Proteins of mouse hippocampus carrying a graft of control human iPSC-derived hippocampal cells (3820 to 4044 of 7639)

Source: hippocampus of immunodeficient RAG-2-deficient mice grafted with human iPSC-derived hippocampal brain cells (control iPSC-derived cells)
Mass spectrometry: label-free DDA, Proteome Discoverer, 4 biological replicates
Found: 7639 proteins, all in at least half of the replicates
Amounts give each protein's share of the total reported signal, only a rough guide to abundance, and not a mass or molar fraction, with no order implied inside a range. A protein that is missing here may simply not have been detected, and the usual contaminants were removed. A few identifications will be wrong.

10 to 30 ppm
Gene name	Protein	Matched species
Acad9	Complex I assembly factor ACAD9, mitochondrial	Mus musculus
ADARB1	Double-stranded RNA-specific editase 1	Homo sapiens
ALDH1L1	Cytosolic 10-formyltetrahydrofolate dehydrogenase	Homo sapiens
ARPC2	Actin-related protein 2/3 complex subunit 2	Homo sapiens
Bcas3	BCAS3 microtubule associated cell migration factor	Mus musculus
Caskin1	Caskin-1	Mus musculus
Col1a2	Collagen alpha-2(I) chain	Mus musculus
Cspg4	Chondroitin sulfate proteoglycan 4	Mus musculus
CSRP2	Cysteine and glycine-rich protein 2	Homo sapiens
DYNLT1	Dynein light chain Tctex-type 1	Homo sapiens
Eif3i	Eukaryotic translation initiation factor 3 subunit I	Mus musculus
EMILIN2	EMILIN-2	Homo sapiens
EML2	Echinoderm microtubule-associated protein-like 2	Homo sapiens
Ephx2	Bifunctional epoxide hydrolase 2	Mus musculus
FADS2	Acyl-CoA 6-desaturase	Homo sapiens
FBXO21	F-box only protein 21	Homo sapiens
FMR1	Fragile X messenger ribonucleoprotein 1	Homo sapiens
Gng2	Guanine nucleotide-binding protein G(I)/G(S)/G(O) subunit gamma-2	Mus musculus
GNG4	Guanine nucleotide-binding protein G(I)/G(S)/G(O) subunit gamma-4	Homo sapiens
GRIP1	Glutamate receptor-interacting protein 1	Homo sapiens
HAX1	HCLS1-associated protein X-1	Homo sapiens
HSPBP1	Hsp70-binding protein 1	Homo sapiens
INF2	Inverted formin-2	Homo sapiens
KATNAL1	Katanin p60 ATPase-containing subunit A-like 1	Homo sapiens
Kpna3	Importin subunit alpha-4	Mus musculus
Mpp2	MAGUK p55 subfamily member 2	Mus musculus
Nid1	Nidogen-1	Mus musculus
NRBP2	Nuclear receptor-binding protein 2	Homo sapiens
Opa1	Dynamin-like GTPase OPA1, mitochondrial	Mus musculus
PAG1	Phosphoprotein associated with glycosphingolipid-enriched microdomains 1	Homo sapiens
PLPP3	Phospholipid phosphatase 3	Homo sapiens
PLPPR2	Phospholipid phosphatase-related protein type 2	Homo sapiens
POLDIP3	Polymerase delta-interacting protein 3	Homo sapiens
Ppp1cc	Serine/threonine-protein phosphatase PP1-gamma catalytic subunit	Mus musculus
PRRC2B	Protein PRRC2B	Homo sapiens
PSMB3	Proteasome subunit beta type-3	Homo sapiens
RAI14	Ankycorbin	Homo sapiens
RPLP1	Large ribosomal subunit protein P1	Homo sapiens
SDF2	Stromal cell-derived factor 2	Homo sapiens
Sfxn5	Sideroflexin-5	Mus musculus
SLC12A5	Solute carrier family 12 member 5	Homo sapiens
Slc25a5	ADP/ATP translocase 2	Mus musculus
STRIP1	Striatin-interacting protein 1	Homo sapiens
Synj2bp	Synaptojanin-2-binding protein	Mus musculus
TACO1	Translational activator of cytochrome c oxidase 1	Homo sapiens
TBC1D15	TBC1 domain family member 15	Homo sapiens
TMED4	Transmembrane emp24 domain-containing protein 4	Homo sapiens
TNFAIP8L3	Tumor necrosis factor alpha-induced protein 8-like protein 3	Homo sapiens
UBLCP1	Ubiquitin-like domain-containing CTD phosphatase 1	Homo sapiens
VAMP7	Vesicle-associated membrane protein 7	Homo sapiens

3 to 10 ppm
Gene name	Protein name	Matched species
ABHD11	sn-1-specific diacylglycerol lipase ABHD11	Homo sapiens
Ablim2	Actin-binding LIM protein 2	Mus musculus
ABR	Active breakpoint cluster region-related protein	Homo sapiens
ACVR1	Activin receptor type-1	Homo sapiens
Acyp1	Acylphosphatase-1	Mus musculus
Ak3	GTP:AMP phosphotransferase AK3, mitochondrial	Mus musculus
Akt1	RAC-alpha serine/threonine-protein kinase	Mus musculus
ALDH1A1	Aldehyde dehydrogenase 1A1	Homo sapiens
ALS2	Alsin	Homo sapiens
ANKRD34A	Ankyrin repeat domain-containing protein 34A	Homo sapiens
Arhgap26	Rho GTPase-activating protein 26	Mus musculus
ARHGEF9	Rho guanine nucleotide exchange factor 9	Homo sapiens
ARMC8	Armadillo repeat-containing protein 8	Homo sapiens
Arpc5	Actin-related protein 2/3 complex subunit 5	Mus musculus
Aspa	Aspartoacylase	Mus musculus
Atad3a	ATPase family AAA domain-containing protein 3A	Mus musculus
Atp5mj	ATP synthase F(0) complex subunit j, mitochondrial	Mus musculus
B3GLCT	Beta-1,3-glucosyltransferase	Homo sapiens
BAG5	BAG family molecular chaperone regulator 5	Homo sapiens
Bmpr2	Bone morphogenetic protein receptor type-2	Mus musculus
BROX	BRO1 domain-containing protein BROX	Homo sapiens
Ca4	Carbonic anhydrase 4	Mus musculus
CACNB3	Voltage-dependent L-type calcium channel subunit beta-3	Homo sapiens
CAMKK2	Calcium/calmodulin-dependent protein kinase kinase 2	Homo sapiens
CCDC22	Coiled-coil domain-containing protein 22	Homo sapiens
Cd200	OX-2 membrane glycoprotein	Mus musculus
CETN2	Centrin-2	Homo sapiens
Cfb	Complement factor B	Mus musculus
CHDH	Choline dehydrogenase, mitochondrial	Homo sapiens
Chgb	Secretogranin-1	Mus musculus
CHMP7	Charged multivesicular body protein 7	Homo sapiens
Coro1b	Coronin-1B	Mus musculus
CRABP1	Cellular retinoic acid-binding protein 1	Homo sapiens
DAB1	Disabled homolog 1	Homo sapiens
Dad1	Dolichyl-diphosphooligosaccharide--protein glycosyltransferase subunit DAD1	Mus musculus
DCPS	m7GpppX diphosphatase	Homo sapiens
Ddah2	Putative hydrolase DDAH2	Mus musculus
DENND10	DENN domain-containing protein 10	Homo sapiens
Dgkb	Diacylglycerol kinase beta	Mus musculus
DGUOK	Deoxyguanosine kinase, mitochondrial	Homo sapiens
DHX29	ATP-dependent RNA helicase DHX29	Homo sapiens
Dhx9	ATP-dependent RNA helicase A	Mus musculus
Dnpep	Aspartyl aminopeptidase	Mus musculus
EHD4	EH domain-containing protein 4	Homo sapiens
EIF2B2	Translation initiation factor eIF2B subunit beta	Homo sapiens
Epm2aip1	EPM2A-interacting protein 1	Mus musculus
EPS8	Epidermal growth factor receptor kinase substrate 8	Homo sapiens
EXD2	Exonuclease 3'-5' domain-containing protein 2	Homo sapiens
FAAP100	Fanconi anemia core complex-associated protein 100	Homo sapiens
Fam162a	Protein FAM162A	Mus musculus
FAM171A2	Protein FAM171A2	Homo sapiens
Farsa	Phenylalanine--tRNA ligase alpha subunit	Mus musculus
Fgf12	Fibroblast growth factor 12	Mus musculus
FIS1	Mitochondrial fission 1 protein	Homo sapiens
Fkbp4	Peptidyl-prolyl cis-trans isomerase FKBP4	Mus musculus
Fn3krp	Ketosamine-3-kinase	Mus musculus
Ftl1	Ferritin light chain 1	Mus musculus
GAK	Cyclin-G-associated kinase	Homo sapiens
Gfod1	Glucose-fructose oxidoreductase domain-containing protein 1	Mus musculus
Gfra2	GDNF family receptor alpha-2	Mus musculus
GIT2	ARF GTPase-activating protein GIT2	Homo sapiens
Gnas	Guanine nucleotide-binding protein G(s) subunit alpha isoforms short	Mus musculus
Gnl1	Guanine nucleotide-binding protein-like 1	Mus musculus
GNPAT	Dihydroxyacetone phosphate acyltransferase	Homo sapiens
Gpx4	Phospholipid hydroperoxide glutathione peroxidase GPX4	Mus musculus
Gria1	Glutamate receptor 1	Mus musculus
GRIA2	Glutamate receptor 2	Homo sapiens
Grin2a	Glutamate receptor ionotropic, NMDA 2A	Mus musculus
Hibadh	3-hydroxyisobutyrate dehydrogenase, mitochondrial	Mus musculus
Hikeshi	Protein Hikeshi	Mus musculus
Hmgcs1	Hydroxymethylglutaryl-CoA synthase, cytoplasmic	Mus musculus
Homer3	Homer protein homolog 3	Mus musculus
HYCC1	Hyccin	Homo sapiens
Iars2	Isoleucine--tRNA ligase, mitochondrial	Mus musculus
IRF2BPL	Probable E3 ubiquitin-protein ligase IRF2BPL	Homo sapiens
IRS2	Insulin receptor substrate 2	Homo sapiens
ITCH	E3 ubiquitin-protein ligase Itchy homolog	Homo sapiens
Itih1	Inter-alpha-trypsin inhibitor heavy chain H1	Mus musculus
Itm2b	Integral membrane protein 2B	Mus musculus
JAKMIP1	Janus kinase and microtubule-interacting protein 1	Homo sapiens
Kcnd2	A-type voltage-gated potassium channel KCND2	Mus musculus
Kcnj10	ATP-sensitive inward rectifier potassium channel 10	Mus musculus
KDSR	3-ketodihydrosphingosine reductase	Homo sapiens
KIAA1191	Putative monooxygenase p33MONOX	Homo sapiens
KLHL22	Kelch-like protein 22	Homo sapiens
KPNA1	Importin subunit alpha-5	Homo sapiens
Lsm12	Protein LSM12	Mus musculus
LYSMD1	LysM and putative peptidoglycan-binding domain-containing protein 1	Homo sapiens
Mapk1	Mitogen-activated protein kinase 1	Mus musculus
Mapk8	Mitogen-activated protein kinase 8	Mus musculus
Mbnl2	Muscleblind-like protein 2	Mus musculus
METAP1	Methionine aminopeptidase 1	Homo sapiens
Mindy3	Ubiquitin carboxyl-terminal hydrolase MINDY-3	Mus musculus
MRPL43	Large ribosomal subunit protein mL43	Homo sapiens
MRPS18B	Small ribosomal subunit protein mS40	Homo sapiens
MRPS27	Small ribosomal subunit protein mS27	Homo sapiens
MSRA	Mitochondrial peptide methionine sulfoxide reductase	Homo sapiens
MTX3	Metaxin-3	Homo sapiens
MYADM	Myeloid-associated differentiation marker	Homo sapiens
NAA10	N-alpha-acetyltransferase 10	Homo sapiens
NAA50	N-alpha-acetyltransferase 50	Homo sapiens
NASP	Nuclear autoantigenic sperm protein	Homo sapiens
NCOA5	Nuclear receptor coactivator 5	Homo sapiens
Ndufa7	NADH dehydrogenase [ubiquinone] 1 alpha subcomplex subunit 7	Mus musculus
NGEF	Ephexin-1	Homo sapiens
NMT1	Glycylpeptide N-tetradecanoyltransferase 1	Homo sapiens
Nos1	Nitric oxide synthase 1	Mus musculus
NPTX1	Neuronal pentraxin-1	Homo sapiens
NUCB1	Nucleobindin-1	Homo sapiens
OXA1L	Mitochondrial inner membrane protein OXA1L	Homo sapiens
PACSIN2	Protein kinase C and casein kinase substrate in neurons protein 2	Homo sapiens
Pcmt1	Protein-L-isoaspartate(D-aspartate) O-methyltransferase	Mus musculus
Pcyt1a	Choline-phosphate cytidylyltransferase A	Mus musculus
PELO	Protein pelota homolog	Homo sapiens
PEX5	Peroxisomal targeting signal 1 receptor	Homo sapiens
Pfas	Phosphoribosylformylglycinamidine synthase	Mus musculus
Phpt1	14 kDa phosphohistidine phosphatase	Mus musculus
Polr2h	DNA-directed RNA polymerases I, II, and III subunit RPABC3	Mus musculus
POTEF	POTE ankyrin domain family member F	Homo sapiens
Ppa2	Inorganic pyrophosphatase 2, mitochondrial	Mus musculus
PPCS	Phosphopantothenate--cysteine ligase	Homo sapiens
PPIP5K2	Inositol hexakisphosphate and diphosphoinositol-pentakisphosphate kinase 2	Homo sapiens
Ppm1f	Protein phosphatase 1F	Mus musculus
PRKCE	Protein kinase C epsilon type	Homo sapiens
Prpf3	U4/U6 small nuclear ribonucleoprotein Prp3	Mus musculus
Psma7	Proteasome subunit alpha type-7	Mus musculus
PSMF1	Proteasome inhibitor PI31 subunit	Homo sapiens
PTPRG	Receptor-type tyrosine-protein phosphatase gamma	Homo sapiens
Pycr3	Pyrroline-5-carboxylate reductase 3	Mus musculus
Rab30	Ras-related protein Rab-30	Mus musculus
RAP1GAP	Rap1 GTPase-activating protein 1	Homo sapiens
REPS1	RalBP1-associated Eps domain-containing protein 1	Homo sapiens
Rgs14	Regulator of G-protein signaling 14	Mus musculus
RIMOC1	RAB7A-interacting MON1-CCZ1 complex subunit 1	Homo sapiens
RIPOR1	Rho family-interacting cell polarization regulator 1	Homo sapiens
RNPEP	Aminopeptidase B	Homo sapiens
Rundc3a	RUN domain-containing protein 3A	Mus musculus
SEC16A	Protein transport protein Sec16A	Homo sapiens
Sec23a	Protein transport protein Sec23A	Mus musculus
SEC23B	Protein transport protein Sec23B	Homo sapiens
Sec61a2	Protein transport protein Sec61 subunit alpha isoform 2	Mus musculus
SELENOI	Ethanolaminephosphotransferase 1	Homo sapiens
SGIP1	SH3-containing GRB2-like protein 3-interacting protein 1	Homo sapiens
SHANK2	SH3 and multiple ankyrin repeat domains protein 2	Homo sapiens
SIAE	Sialate O-acetylesterase	Homo sapiens
SLC22A23	Solute carrier family 22 member 23	Homo sapiens
SLC25A24	Mitochondrial adenyl nucleotide antiporter SLC25A24	Homo sapiens
SLC25A46	Mitochondrial outer membrane protein SLC25A46	Homo sapiens
SLC6A1	Sodium- and chloride-dependent GABA transporter 1	Homo sapiens
SLC7A3	Cationic amino acid transporter 3	Homo sapiens
Slc7a5	Large neutral amino acids transporter small subunit 1	Mus musculus
Snrpg	Small nuclear ribonucleoprotein G	Mus musculus
Spcs3	Signal peptidase complex subunit 3	Mus musculus
STK38L	Serine/threonine-protein kinase 38-like	Homo sapiens
SUPV3L1	ATP-dependent RNA helicase SUPV3L1, mitochondrial	Homo sapiens
SYT3	Synaptotagmin-3	Homo sapiens
TACC1	Transforming acidic coiled-coil-containing protein 1	Homo sapiens
TAMM41	Phosphatidate cytidylyltransferase, mitochondrial	Homo sapiens
TECR	Very-long-chain enoyl-CoA reductase	Homo sapiens
THEM6	Protein THEM6	Homo sapiens
THSD7A	Thrombospondin type-1 domain-containing protein 7A	Homo sapiens
Tjp2	Tight junction protein 2	Mus musculus
Tmem160	Transmembrane protein 160	Mus musculus
TMX2	Thioredoxin-related transmembrane protein 2	Homo sapiens
Trappc5	Trafficking protein particle complex subunit 5	Mus musculus
TRIM67	Tripartite motif-containing protein 67	Homo sapiens
Ube2d1	Ubiquitin-conjugating enzyme E2 D1	Mus musculus
Ubqln2	Ubiquilin-2	Mus musculus
UNC119B	Protein unc-119 homolog B	Homo sapiens
UQCC2	Ubiquinol-cytochrome c reductase complex assembly factor 2	Homo sapiens
Uqcrh	Cytochrome b-c1 complex subunit 6, mitochondrial	Mus musculus
Vcl	Vinculin	Mus musculus
VPS35L	VPS35 endosomal protein-sorting factor-like	Homo sapiens
XRN2	5'-3' exoribonuclease 2	Homo sapiens
Ykt6	Synaptobrevin homolog YKT6	Mus musculus